== Homo sapiens Serine/threonine-protein kinase ULK2 (ULK2) ==

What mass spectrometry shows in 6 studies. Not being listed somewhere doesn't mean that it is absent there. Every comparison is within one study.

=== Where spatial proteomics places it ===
• Golgi apparatus (UniProt gives cytoplasmic vesicle membrane) | iNeurons

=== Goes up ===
• day 2 vs day 0 of neuronal differentiation — H9 human embryonic stem cells differentiating into induced neurons by NGN2 induction — 1.7× (n=2)
• day 4 vs day 0 of neuronal differentiation — H9 human embryonic stem cells differentiating into induced neurons by NGN2 induction — 1.9× (n=2)
• day 6 vs day 0 of neuronal differentiation — H9 human embryonic stem cells differentiating into induced neurons by NGN2 induction — 2.5× (n=2)
• day 8 vs day 0 of neuronal differentiation — H9 human embryonic stem cells differentiating into induced neurons by NGN2 induction — 2.7× (n=2); this study has 2 more such comparisons
• RMC-7977 (168 h) vs DMSO — human PANC-1 pancreatic cancer cells — 1.6× (n=3)

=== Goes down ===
• ATG12 knockout vs wild type — day-12 induced neurons derived from human H9 embryonic stem cells — 1.7× (n=3)

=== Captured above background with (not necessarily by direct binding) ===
• GFP-FIP200 pull-down vs GFP alone, complete medium — GFP-Trap pull-downs from doxycycline-induced human Flp-In T-REx 293 cells — 42× (n=3)
• GFP-FIP200 pull-down vs GFP alone, EBSS starvation for 2 h — GFP-Trap pull-downs from doxycycline-induced human Flp-In T-REx 293 cells — 20× (n=3)

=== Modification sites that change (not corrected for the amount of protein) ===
• S378 phosphorylation (Q8IYT8): 10% serum (10 min) vs untreated — human cardiac myocytes (HCM) in culture — 2.8× lower (n=4)
• S600 phosphorylation (Q8IYT8): HBSS starvation (1 h) vs fed DMEM — human A549 cells — 2.2× lower (n=6)